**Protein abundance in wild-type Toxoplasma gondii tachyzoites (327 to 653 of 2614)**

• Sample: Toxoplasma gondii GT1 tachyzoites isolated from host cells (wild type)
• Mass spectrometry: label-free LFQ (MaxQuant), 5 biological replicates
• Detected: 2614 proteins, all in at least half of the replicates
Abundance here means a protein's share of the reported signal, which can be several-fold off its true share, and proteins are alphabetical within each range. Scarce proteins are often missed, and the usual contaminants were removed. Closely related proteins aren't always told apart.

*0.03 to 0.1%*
gene_name	protein
TGGT1_200250	Microneme protein MIC17A
TGGT1_200320	Hypoxanthine phosphoribosyltransferase
TGGT1_200360	Transmembrane protein
TGGT1_201390	Transmembrane protein
TGGT1_202380	Rab GDP dissociation inhibitor
TGGT1_202390	S15 sporozoite-expressed protein
TGGT1_202500	GAPM1a
TGGT1_202530	aspartate--tRNA ligase
TGGT1_202770	RNA recognition motif-containing protein
TGGT1_204130	Perforin-like protein PLP1
TGGT1_204340	Transmembrane protein
TGGT1_204480	Thioredoxin domain-containing protein
TGGT1_205320	Uncharacterized protein
TGGT1_205510	Putative nucleolar protein 5
TGGT1_206470	Dihydrolipoyl dehydrogenase
TGGT1_206510	Toxolysin TLN4
TGGT1_206590	Calcium-dependent protein kinase 1
TGGT1_206610	Dihydrolipoamide acetyltransferase component of pyruvate dehydrogenase complex
TGGT1_207640	isoleucine--tRNA ligase
TGGT1_207770	PCI domain-containing protein
TGGT1_208370	Putative myosin heavy chain
TGGT1_209150	NADH:ubiquinone reductase (non-electrogenic)
TGGT1_209160	Glycylpeptide N-tetradecanoyltransferase
TGGT1_209260	Putative cytochrome c oxidase subunit
TGGT1_210840	arginine--tRNA ligase
TGGT1_211040	Protein transport protein Sec61 subunit beta
TGGT1_211260	Rhoptry kinase family protein ROP26 (Incomplete catalytic triad)
TGGT1_211290	Rhoptry protein ROP15
TGGT1_211420	RNA recognition motif-containing protein
TGGT1_212300	Transmembrane protein
TGGT1_214210	rRNA pseudouridine synthase
TGGT1_214270	Eukaryotic translation initiation factor 5B
TGGT1_214490	Peptidase M16 inactive domain-containing protein
TGGT1_214770	Putative small GTP binding protein rab1a
TGGT1_214840	AP2 domain transcription factor AP2X-7
TGGT1_215220	Uncharacterized protein
TGGT1_215260	Carbamoylphosphate synthetase
TGGT1_215280	Succinate dehydrogenase [ubiquinone] iron-sulfur subunit, mitochondrial
TGGT1_215590	Succinate dehydrogenase [ubiquinone] flavoprotein subunit, mitochondrial
TGGT1_216260	Translation initiation factor eIF2B subunit gamma
TGGT1_216450	Proteasome subunit alpha type
TGGT1_216590	HEAT repeat-containing protein
TGGT1_216790	Putative ATP-binding cassette sub-family E member 1
TGGT1_217510	Inner membrane complex protein 19
TGGT1_217740	3-oxoacyl-[acyl-carrier-protein] reductase
TGGT1_217820	Eukaryotic translation initiation factor 3 subunit M
TGGT1_218280	Putative eukaryotic porin
TGGT1_218520	Microneme protein MIC6
TGGT1_218820	Alba 2
TGGT1_219140	EF-1 guanine nucleotide exchange domain-containing protein
TGGT1_219550	dihydrolipoyllysine-residue succinyltransferase
TGGT1_220100	ribose-phosphate diphosphokinase
TGGT1_220240	Transmembrane protein
TGGT1_220270	Alveolin domain containing intermediate filament IMC6
TGGT1_221320	Acetyl-CoA carboxylase ACC1
TGGT1_221670	FACT complex subunit
TGGT1_222220	Alveolin domain containing intermediate filament IMC7
TGGT1_222840	Ser/Thr phosphatase family protein
TGGT1_223040	Uncharacterized protein
TGGT1_223140	tRNA binding domain-containing protein
TGGT1_223590	proteasome endopeptidase complex
TGGT1_224060	protein disulfide-isomerase
TGGT1_224900	Putative adenylate kinase
TGGT1_226030	AGC kinase
TGGT1_226570	Uncharacterized protein
TGGT1_226910	Glycogen debranching enzyme
TGGT1_227600	Ribosomal protein RPL34
TGGT1_228190	Putative eukaryotic initiation factor-3, subunit 5
TGGT1_228210	26S proteasome regulatory subunit
TGGT1_228290	Phospholipase/carboxylesterase
TGGT1_228630	MIR domain-containing protein
TGGT1_229000	Kelch repeat-containing protein
TGGT1_229250A	Ribosomal protein RPL28
TGGT1_229920	Transmembrane protein
TGGT1_229930	p25-alpha family protein
TGGT1_229950	Putative 26S proteasome regulatory subunit 6b
TGGT1_230340	Uncharacterized protein
TGGT1_230420	P-type Ca(2+) transporter
TGGT1_230450	GMP synthase [glutamine-hydrolyzing]
TGGT1_230520	Peptidyl-prolyl cis-trans isomerase
TGGT1_230960	Putative splicing factor 3b, subunit 3
TGGT1_231410	Uncharacterized protein
TGGT1_231440	LsmAD domain-containing protein
TGGT1_231480	Putative GCN1
TGGT1_231600	HEAT repeat-containing protein
TGGT1_232050	DnaJ domain-containing protein
TGGT1_232130	Uncharacterized protein
TGGT1_232230	Ribosomal protein RPL30
TGGT1_232340	protein-serine/threonine phosphatase
TGGT1_232600	Phospholipase, patatin family protein
TGGT1_232660	Hsp70 interacting protein HIP
TGGT1_233100	Prohibitin
TGGT1_233140	Deoxyuridine 5'-triphosphate nucleotidohydrolase
TGGT1_233480	SAG-related sequence SRS29C
TGGT1_233520	RNA helicase
TGGT1_234505	phenylalanine--tRNA ligase
TGGT1_235020	Beta'-coat protein
TGGT1_235160	Uncharacterized protein
TGGT1_235540	Putative eukaryotic initiation factor-2 beta
TGGT1_236570	Lysine decarboxylase family protein
TGGT1_236650	RNA helicase
TGGT1_238040A	protein disulfide-isomerase
TGGT1_238250	60S ribosomal protein L36
TGGT1_239490	2-oxoisovalerate dehydrogenase subunit alpha
TGGT1_239500	Proteasome subunit alpha type
TGGT1_240650	Putative coatomer protein complex, subunit alpha
TGGT1_240870	AP complex subunit beta
TGGT1_242290	Putative proteasome subunit alpha1
TGGT1_243570	40S ribosomal protein S26
TGGT1_243930	Uncharacterized protein
TGGT1_243950	Prohibitin
TGGT1_243960	Nuclear transport factor 2 (Ntf2) domain-containing protein
TGGT1_245470	Mitotic checkpoint protein, BUB3 family protein
TGGT1_246540	Cytochrome c1, heme protein
TGGT1_246580	Transmembrane protein
TGGT1_247220	Nudix-type motif 9 isoform a family protein
TGGT1_247330	Symplekin C-terminal domain-containing protein
TGGT1_247460	DNA sliding clamp PCNA
TGGT1_247470	Nucleolar protein 56
TGGT1_248600	Aspartate aminotransferase
TGGT1_248700	Alveolin domain containing intermediate filament IMC12
TGGT1_248740	Uncharacterized protein
TGGT1_249240	Calmodulin
TGGT1_249590	Proteasome subunit alpha type
TGGT1_249970	Uncharacterized protein
TGGT1_250810	Ribosomal protein RPL35
TGGT1_250820	Uncharacterized protein
TGGT1_251680	Putative histamine-releasing factor
TGGT1_251880	tyrosine--tRNA ligase
TGGT1_251930	Enoyl-acyl carrier reductase ENR
TGGT1_252220	Hsp70-Hsp90 organising protein
TGGT1_252290	Importin subunit alpha
TGGT1_253750	PLU-1 family protein
TGGT1_253900	Delta-aminolevulinic acid dehydratase
TGGT1_254570	Uncharacterized protein
TGGT1_254900	Proteasome subunit beta
TGGT1_255190	Myosin C
TGGT1_255420	Immune mapped protein 2 N-terminal domain-containing protein
TGGT1_256770	RNA helicase
TGGT1_257350	Putative eukaryotic translation initiation factor
TGGT1_257990	Putative heat shock protein 101
TGGT1_258150	Proteasome subunit alpha type
TGGT1_258390	Putative DnaJ protein
TGGT1_258470	Inner membrane complex protein 24
TGGT1_258660	Rhoptry protein ROP6
TGGT1_259010	Putative vacuolar ATP synthase subunit d
TGGT1_259240	40S ribosomal protein S21
TGGT1_259550	Dihydropteroate synthase
TGGT1_260500	Putative COPI associated protein
TGGT1_260540	Alveolin domain containing intermediate filament IMC14
TGGT1_261210	Putative 26s proteasome subunit p55
TGGT1_261580	Histone H2A
TGGT1_262040	Eukaryotic translation initiation factor 3 subunit K
TGGT1_262050	Rhoptry kinase family protein ROP39
TGGT1_262380	Elongation factor Tu
TGGT1_262730	non-specific serine/threonine protein kinase
TGGT1_262920	Trypsin domain-containing protein
TGGT1_263320	Uncharacterized protein
TGGT1_263520	Microtubule associated protein SPM1
TGGT1_263530	20 kDa chaperonin, chloroplastic
TGGT1_263720	HMG (High mobility group) box domain-containing protein
TGGT1_263850	Uncharacterized protein
TGGT1_264080	Acyl carrier protein
TGGT1_264610	RNA recognition motif-containing protein
TGGT1_265250	RNA recognition motif-containing protein
TGGT1_265330	Putative cell-cycle-associated protein kinase GSK
TGGT1_265530	RNA recognition motif-containing protein
TGGT1_267080	26S proteasome regulatory subunit 4 homolog
TGGT1_268835	Uncharacterized protein
TGGT1_268890	Citrate synthase
TGGT1_269442	Calmodulin
TGGT1_269950	Thioredoxin domain-containing protein
TGGT1_269980	Putative preprotein translocase Sec61
TGGT1_270320	protein-serine/threonine phosphatase
TGGT1_271810	Putative lanp
TGGT1_271970	Glideosome-associated protein with multiple-membrane spans GAPM3
TGGT1_273370	Coatomer subunit gamma
TGGT1_273490	Lengsin
TGGT1_273560	Putative kinesin heavy chain
TGGT1_273960	Chaperonin GroS protein
TGGT1_274060	2-oxoglutarate/malate translocase OMT
TGGT1_275440	Dense granule protein GRA6
TGGT1_275690	Putative ClpB
TGGT1_276140	ADP ribosylation factor ARF1
TGGT1_277500	Putative 26S proteasome regulatory subunit 7
TGGT1_278050	Putative proteasome subunit alpha type 1
TGGT1_278660	P-type sodium-transporting ATPase4
TGGT1_279100	Transmembrane protein
TGGT1_279380	Uncharacterized protein
TGGT1_279420	Tsp1 domain TSP12 (Precursor),related protein
TGGT1_280380	poly(ADP-ribose) glycohydrolase
TGGT1_280710	Proteasome subunit beta
TGGT1_282055	protein-serine/threonine phosphatase
TGGT1_283540	Uncharacterized protein
TGGT1_283780	Glucose-6-phosphate isomerase
TGGT1_285870	SAG-related sequence SRS20A
TGGT1_285980B	Glucosephosphate-mutase GPM1
TGGT1_286080	Elongation factor 2 family protein
TGGT1_286600	Uncharacterized protein
TGGT1_286630	Redoxin domain-containing protein
TGGT1_287210	Proteasome subunit alpha type-2
TGGT1_288630	Putative nucleosome assembly protein (NAP)
TGGT1_288750	Ubiquinol-cytochrome c reductase
TGGT1_289330	Ubiquitin carboxyl-terminal hydrolase family 2 protein
TGGT1_289680	Ras-related protein Rab11
TGGT1_289970	Uncharacterized protein
TGGT1_290005	Putative proteasome subunit beta type 1
TGGT1_290600	Succinate--CoA ligase [ADP-forming] subunit alpha, mitochondrial
TGGT1_290700	Transmembrane protein
TGGT1_290890	Putative carbonyl reductase 1
TGGT1_291680	Protein transport protein SEC23
TGGT1_291930	RNA recognition motif-containing protein
TGGT1_292220	PCI domain-containing protein
TGGT1_292920	Putative heat shock protein 75
TGGT1_293340	Putative ran binding family protein 1
TGGT1_294350	DEAD/DEAH box helicase domain-containing protein
TGGT1_294898	Tetratricopeptide repeat-containing protein
TGGT1_295125	Rhoptry protein ROP4
TGGT1_295360	Inner membrane complex protein 18
TGGT1_297070	Alpha-carbonic anhydrase domain-containing protein
TGGT1_297430	Chromatin target of PRMT1 protein C-terminal domain-containing protein
TGGT1_297470	Putative myosin light chain 2
TGGT1_297745	NUP210 Ig-like domain-containing protein
TGGT1_297810	Uncharacterized protein
TGGT1_297880	Dense granule protein DG32
TGGT1_299780	Transmembrane protein
TGGT1_299810	cysteine--tRNA ligase
TGGT1_300000	Ribosomal protein RPL18
TGGT1_300190	Ribosomal protein RPL37A
TGGT1_300310	26S proteasome regulatory subunit, S6a family AAA ATpase
TGGT1_304710	Eukaryotic peptide chain release factor subunit 1
TGGT1_305050	Calmodulin
TGGT1_305340	Corepressor complex CRC230
TGGT1_305860	Calcium-dependent protein kinase 1
TGGT1_306330	Phospholipase
TGGT1_306670	NADH-ubiquinone reductase complex 1 MLRQ subunit
TGGT1_306960	phenylalanine--tRNA ligase
TGGT1_308860	Uncharacterized protein
TGGT1_309600	Uncharacterized protein
TGGT1_310010	Rhoptry neck protein RON1
TGGT1_310070	Putative methyltransferase
TGGT1_310150	AMP-binding enzyme domain-containing protein
TGGT1_310420	Uncharacterized protein
TGGT1_310490	Ribosomal protein RPL27A
TGGT1_310700	Serine/threonine-protein phosphatase
TGGT1_310750	Emp24/gp25L/p24 family protein
TGGT1_311090	Ubiquitin carboxyl-terminal hydrolase
TGGT1_311310	Serine/threonine-protein phosphatase
TGGT1_311430	rRNA 2'-O-methyltransferase fibrillarin
TGGT1_312090	Ribosomal protein RPL23
TGGT1_312110	Apicoplast-associated thioredoxin family protein Atrx1
TGGT1_312600	Heat shock protein HSP21
TGGT1_313010	RNA helicase
TGGT1_313080	Transmembrane protein
TGGT1_313230	Eukaryotic translation initiation factor 2 subunit 1
TGGT1_314100	peptidylprolyl isomerase
TGGT1_314400	3-methyl-2-oxobutanoate dehydrogenase (2-methylpropanoyl-transferring)
TGGT1_314970	Protein SEY1 homolog
TGGT1_315270	Uncharacterized protein
TGGT1_315770	Cytochrome p450 superfamily protein
TGGT1_319850	Splicing factor U2AF family SnRNP auxilary factor large subunit, RRM domain-containing protein
TGGT1_319870	Ubiquitin-conjugating enzyme subfamily protein
TGGT1_320210	Pre-mRNA-processing factor 19
TGGT1_320570	Putative elongation factor Tu
TGGT1_411430	Rhoptry protein ROP5

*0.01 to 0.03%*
gene	description
TGGT1_202200	Inositol polyphosphate-related phosphatase domain-containing protein
TGGT1_202830	Putative Elicitor-responsive protein
TGGT1_203630	Ribosomal protein RPL44
TGGT1_205010	Putative U2 small nuclear ribonucleoprotein family protein
TGGT1_207170	Transmembrane protein
TGGT1_208450	Protease inhibitor PI2
TGGT1_212210	Uncharacterized protein
TGGT1_214320	Hexose transporter 1
TGGT1_215060	Putative small GTP-binding protein sar1
TGGT1_217540	RNA recognition motif-containing protein
TGGT1_218240	Transmembrane protein
TGGT1_219280	Actin like protein ALP1
TGGT1_219520	Histone arginine methyltransferase PRMT1
TGGT1_219690	Uncharacterized protein
TGGT1_223410	Putative eukaryotic initiation factor-4E
TGGT1_223680	Ubiquitin family protein
TGGT1_223960	Ubiquitin interaction motif family protein
TGGT1_226380	Transmembrane protein
TGGT1_227960	PCI domain-containing protein
TGGT1_229140	MaoC family domain-containing protein
TGGT1_231910	ATP synthase subunit gamma, mitochondrial
TGGT1_236580	H/ACA ribonucleoprotein complex subunit 2
TGGT1_239530	alanine--glyoxylate transaminase
TGGT1_244250	Uncharacterized protein
TGGT1_249850	GAP40 protein
TGGT1_251540	Dense granule protein GRA9
TGGT1_254940	MIF4G domain-containing protein
TGGT1_258950	Lectin family protein
TGGT1_261010	Putative tat-binding family protein
TGGT1_263060	Proteasome/cyclosome repeat-containing protein
TGGT1_263130	Citrate synthase
TGGT1_266990	Coatomer subunit beta
TGGT1_267330	Fumarate hydratase
TGGT1_269690	Transmembrane protein
TGGT1_273870	SWI2/SNF2 ISWI-like (AT hook)
TGGT1_274190	Putative eukaryotic initiation factor 2B epsilon subunit
TGGT1_275802	Signal recognition particle subunit SRP72
TGGT1_280370	KH domain protein
TGGT1_284540	ATP synthase F1, delta subunit protein
TGGT1_285980A	phosphoglucomutase (alpha-D-glucose-1,6-bisphosphate-dependent)
TGGT1_286590	Microtubule associated protein SPM2
TGGT1_288830	NADH:ubiquinone reductase (non-electrogenic)
TGGT1_289540	Uncharacterized protein
TGGT1_291180	Chorein N-terminal domain-containing protein
TGGT1_294550	Dynein heavy chain, cytoplasmic
TGGT1_294710	RNA recognition motif-containing protein
TGGT1_294790	Uncharacterized protein
TGGT1_295710	HECT-type E3 ubiquitin transferase
TGGT1_300280	Sm protein B
TGGT1_304770	Ubiquitin-conjugating enzyme subfamily protein
TGGT1_304955	Serine/threonine specific protein phosphatase
TGGT1_305290	Putative vacuolar atp synthase subunit e
TGGT1_306020	Chorein N-terminal domain-containing protein
TGGT1_310440	Membrane occupation and recognition nexus protein MORN1
TGGT1_311480	Apical cap protein 1
TGGT1_312150	Transmembrane protein
TGGT1_312270	Rhoptry protein ROP13
TGGT1_314740	PSP protein
TGGT1_315490	Rhoptry protein ROP10
TGGT1_316540	IMC sub-compartment protein ISP3
TGGT1_319340	Kelch motif protein
TGGT1_320020	Transporter, major facilitator family protein